# Escherichia coli Multifunctional Ser/Thr-tRNA deacylase ProXp-y (proXp-y) [P64483]

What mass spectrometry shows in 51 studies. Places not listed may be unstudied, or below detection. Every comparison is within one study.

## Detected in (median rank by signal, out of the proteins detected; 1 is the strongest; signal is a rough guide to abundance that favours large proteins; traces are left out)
- cultured cells (Escherichia coli with Escherichia phage hildybeyeler) — rank 870 of 2400 (1 study)
- cultured cells — rank 830 of 1900 (44 studies, middle half 680 to 990)
- cultured cells (Escherichia coli with Escherichia virus T7) — rank 1200 of 2700 (1 study)
- cultured cells (Escherichia coli with Eggerthella lenta) — rank 890 of 1300 (1 study)
- cultured cells (Escherichia coli with Piromyces finnis) — rank 980 of 1600 (1 study)
- biofilm — rank 1300 of 2400 (1 study)

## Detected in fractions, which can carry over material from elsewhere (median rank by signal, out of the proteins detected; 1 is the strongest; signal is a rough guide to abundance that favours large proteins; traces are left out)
- cultured cells, insoluble fraction — rank 570 of 2200 (1 study)
- cultured cells, soluble fraction — rank 600 of 2100 (1 study)

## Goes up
- Escherichia coli MG1655 cells grown in LB | dnaKJ and lon deletion vs wild type | 1.6× (n=2)
- Escherichia coli K-12 cells | editing-deficient IleRS vs wild-type IleRS, both with clpB deletion and valine added | 1.5× (n=4)
- Escherichia coli K-12 cells | norvaline added vs no addition, editing-deficient IleRS | 1.7× (n=4)
- Escherichia coli K-12 DH5α cells grown in M9LB medium | exponential phase vs lag phase | 1.6× (n=3)
- OOPS interphase (protein-RNA adducts) from UV-cross-linked Escherichia coli K-12 DH5α cells grown in M9LB medium | exponential phase vs lag phase | 2.6× (n=3)
- Escherichia coli K-12 MG1655 cells grown in Gutnick minimal medium and nitrogen-starved for 24 h | hfq deletion vs wild type | 1.3× (n=3)
- Escherichia coli K-12 MG1655 cultures | lon E240K suppressor vs rnpA49 parent, both at 30 C | 1.3× (n=2)
- Escherichia coli K-12 MG1655 cultures | 5x rnpA49 amplification vs rnpA49 parent, both at 40 C | 1.4× (n=2)
- Escherichia coli BW25113 cells grown anaerobically in LB with nitrate | tusA deletion vs wild type | 1.7× (n=3)

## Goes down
- Escherichia coli K-12 MG1655 cells grown in MOPS glucose minimal medium | aerobic vs anaerobic growth, wild type | 1.9× (n=3)
- Escherichia coli K-12 cells growing in LB | 90 min outgrowth vs stationary phase (0 min) | 7.4× (n=2)
- OOPS interphase (protein-RNA adducts) from UV-cross-linked Escherichia coli K-12 DH5α cells grown in M9LB medium | early stationary phase vs exponential phase | 1.4× (n=3)
- OOPS interphase (protein-RNA adducts) from UV-cross-linked Escherichia coli cells | RNase digestion vs no RNase | 2× (n=4)

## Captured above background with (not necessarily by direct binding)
- pull-downs from Escherichia coli MG1655 lysate with immobilized DXPS-ABP 1 adducts | DXPS-ABP 1 adduct pull-down vs biotin control | 2× (n=3, technical repeats)